Drosophila melanogaster CG5254, isoform A (EG:BACR19J1.2)

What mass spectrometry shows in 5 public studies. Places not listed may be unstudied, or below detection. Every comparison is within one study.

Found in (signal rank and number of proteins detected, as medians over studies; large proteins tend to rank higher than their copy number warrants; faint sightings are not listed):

* midgut | rank 720 of 1400 (3 studies, 570 to 870)
* head | rank 2200 of 5300 (1 study)

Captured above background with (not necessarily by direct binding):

* NeutrAvidin pull-downs of biotinylated proteins from fat body of Drosophila melanogaster larvae 6 h after wing imaginal disc ablation | Golgi Mgat2-TurboID vs cytosolic V5-TurboID labeling | 2.9x (n=3)
* NeutrAvidin pull-downs of biotinylated proteins from fat body of Drosophila melanogaster larvae 6 h after wing imaginal disc ablation | ER BirA*G3-ER vs cytosolic V5-TurboID labeling | 2.5x (n=3)
* NeutrAvidin pull-downs of biotinylated proteins from fat body of Drosophila melanogaster larvae 0 h after wing imaginal disc ablation | Golgi Mgat2-TurboID vs cytosolic V5-TurboID labeling | 3.8x (n=3)
* NeutrAvidin pull-downs of biotinylated proteins from fat body of Drosophila melanogaster larvae 0 h after wing imaginal disc ablation | ER BirA*G3-ER vs cytosolic V5-TurboID labeling | 2.5x (n=3)